# Q9Y3E8 (CGI-150 protein) in Homo sapiens

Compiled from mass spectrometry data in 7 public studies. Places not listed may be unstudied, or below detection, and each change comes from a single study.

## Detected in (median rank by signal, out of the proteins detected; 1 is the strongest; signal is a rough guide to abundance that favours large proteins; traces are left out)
• T2 cells; #500 of 4700 (1 study)
• gingival fibroblasts (Homo sapiens with Human alphaherpesvirus 1); #590 of 5200 (1 study)
• coronary artery smooth muscle cells; #840 of 3600 (2 studies, 800 to 890)
• T24 cells; #2500 of 5700 (1 study)

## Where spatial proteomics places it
• mitochondrion; HEK293 cells

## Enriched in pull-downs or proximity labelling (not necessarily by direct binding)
• TLR7 probe vs IgG control — streptavidin pull-downs of cell-surface proximity-labelled human MEL562 melanoma cells — quantified only in TLR7 probe (n=3)